# ELP1, Elongator complex protein 1 in Bos taurus

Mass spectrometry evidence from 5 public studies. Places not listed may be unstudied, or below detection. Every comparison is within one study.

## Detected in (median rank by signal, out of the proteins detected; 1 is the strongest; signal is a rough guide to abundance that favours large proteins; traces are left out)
* arcuate nucleus: rank 610 of 4300 (1 study)
* kidney: rank 1100 of 5200 (1 study)
* myoblasts: rank 1300 of 4800 (1 study)
* granulosa cells: rank 1800 of 4100 (1 study)

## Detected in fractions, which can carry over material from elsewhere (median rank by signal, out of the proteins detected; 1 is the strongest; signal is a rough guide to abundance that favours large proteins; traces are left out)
* uterine fluid, extracellular vesicles: rank 260 of 1200 (1 study)